Hexanoylglycine

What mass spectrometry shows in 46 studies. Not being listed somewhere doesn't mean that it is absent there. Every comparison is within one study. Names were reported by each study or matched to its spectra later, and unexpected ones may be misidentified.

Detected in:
- blood serum (Mus musculus)	10 studies
- blood plasma (Homo sapiens)	7 studies
- blood serum (Homo sapiens)	3 studies
- urine (Homo sapiens)	3 studies
- blood plasma (Mus musculus)	3 studies
- liver (Mus musculus)	3 studies
- lung (Mus musculus)	2 studies
- feces (Mus musculus)	2 studies
- urine (Mus musculus)	2 studies
- urine (Mus musculus with Clostridium sporogenes)	2 studies
- heart (Mus musculus)	2 studies
- kidney (Mus musculus)	2 studies
- gastrocnemius muscle (Mus musculus)	2 studies
- blood serum (Homo sapiens with Plasmodium falciparum)	1 study
- feces (Homo sapiens)	1 study
- IMR-90 cells (Homo sapiens)	1 study
- liver (Macaca fascicularis)	1 study
- blood serum (Macaca fascicularis)	1 study
- hepatic portal vein serum (Macaca fascicularis)	1 study
- blood (Mus musculus)	1 study
- blood serum (Mus musculus with Bacteroides thetaiotaomicron with Collinsella aerofaciens with Eubacterium rectale with Parabacteroides distasonis with Edwardsiella tarda)	1 study
- blood serum (Mus musculus with Bacteroides thetaiotaomicron with Collinsella aerofaciens with Eubacterium rectale with Parabacteroides distasonis with Edwardsiella tarda with Clostridium sporogenes)	1 study
- blood serum (Mus musculus with Bacteroides thetaiotaomicron)	1 study
- blood serum (Mus musculus with Clostridium sporogenes)	1 study
- blood serum (Mus musculus with Anaerostipes sp.)	1 study
- blood serum (Mus musculus with Citrobacter portucalensis)	1 study
- urine (Mus musculus with Bacteroides thetaiotaomicron with Collinsella aerofaciens with Eubacterium rectale with Parabacteroides distasonis with Edwardsiella tarda)	1 study
- urine (Mus musculus with Bacteroides thetaiotaomicron with Collinsella aerofaciens with Eubacterium rectale with Parabacteroides distasonis with Edwardsiella tarda with Clostridium sporogenes)	1 study
- urine (Mus musculus with Bacteroides thetaiotaomicron)	1 study
- urine (Mus musculus with Anaerostipes sp.)	1 study
- urine (Mus musculus with Citrobacter portucalensis)	1 study
- blood plasma (Mus musculus with Plasmodium chabaudi)	1 study
- hippocampus (Mus musculus)	1 study
- hypothalamus (Mus musculus)	1 study
- medulla (Mus musculus)	1 study
- midbrain (Mus musculus)	1 study
- olfactory bulb (Mus musculus)	1 study
- pons (Mus musculus)	1 study
- thalamus (Mus musculus)	1 study
- basal ganglia (Mus musculus)	1 study
- cecum (Mus musculus with Escherichia coli)	1 study
- colon mucosa (Mus musculus)	1 study
- stomach contents (Mus musculus)	1 study
- proximal small intestine contents (Mus musculus)	1 study
- white adipose tissue (Mus musculus)	1 study
- bronchoalveolar lavage fluid (Mus musculus)	1 study
- extensor digitorum longus muscle (Mus musculus)	1 study
- soleus muscle (Mus musculus)	1 study
- CD8+ T cells (Mus musculus)	1 study
- urine (Rattus norvegicus)	1 study
- cerebrospinal fluid (Rattus norvegicus)	1 study
- blood plasma (Rattus norvegicus)	1 study
- blood plasma (Sorex araneus)	1 study

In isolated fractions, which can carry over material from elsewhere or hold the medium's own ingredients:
- heart interstitial fluid, interstitial fluid (Mus musculus)	1 study
- kidney interstitial fluid, interstitial fluid (Mus musculus)	1 study
- liver interstitial fluid, interstitial fluid (Mus musculus)	1 study
- lung interstitial fluid, interstitial fluid (Mus musculus)	1 study

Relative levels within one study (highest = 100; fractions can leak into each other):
- Mus musculus: kidney 100, liver 60, lung 14, heart 8
- Mus musculus: kidney interstitial fluid interstitial fluid 100, liver interstitial fluid interstitial fluid 31, lung interstitial fluid interstitial fluid 15, heart interstitial fluid interstitial fluid 9

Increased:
- autumn juveniles vs summer juveniles — blood plasma of wild common shrews — 3.6x (n=4)
- ozone vs air exposure, both on normal drinking water — serum of adult male C57BL/6J mice — 3.3x (n=8)
- tuberculosis patients vs healthy controls — serum of adult humans — 4.3x (n=18)
- latent TB infection vs healthy controls — serum of adult humans — 4x (n=6)
- bleomycin (1 week) vs saline — bronchoalveolar lavage fluid of adult male C57BL/6 mice — 4.5x (n=6)
- bleomycin (4 weeks) vs saline — bronchoalveolar lavage fluid of adult male C57BL/6 mice — 1.7x (n=6)
- restraint stress (sampled immediately) vs naive — colonic mucosa of adult male germ-free C57BL/6J mice — 4.7x (n=7)
- restraint stress (sampled 45 min later) vs naive — colonic mucosa of adult male germ-free C57BL/6J mice — 2.5x (n=7)
- high-cellulose purified diet with 8% inulin vs low-fiber purified diet, both with anti-PD-1 — feces of female C57BL/6J mice bearing subcutaneous tumors — 2.7x (n=6)
- ozone vs air, both on control water — lung tissue of adult male C57BL/6J mice — 2.5x (n=8)

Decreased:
- db/db diabetic vs db/m control, both at daytime (ZT5) — EDTA blood plasma of 10-month-old male db/db mice vs EDTA blood plasma of 10-month-old male db/m mice — 3.8x (n=4)
- conventional microbiota vs germ-free — urine of adult male Swiss Webster mice — 1.8x (n=3)

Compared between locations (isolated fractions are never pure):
- kidney vs heart — Mus musculus — 9.7x higher (n=8)
- kidney vs heart interstitial fluid — Mus musculus interstitial fluid — 8.3x higher (n=8)
- liver vs heart — Mus musculus — 6.4x higher (n=8)
- liver vs heart interstitial fluid — Mus musculus interstitial fluid — 2.4x higher (n=8)
- lung vs heart — Mus musculus — 1.7x higher (n=7)
- lung vs heart interstitial fluid — Mus musculus interstitial fluid — 2.3x higher (n=8)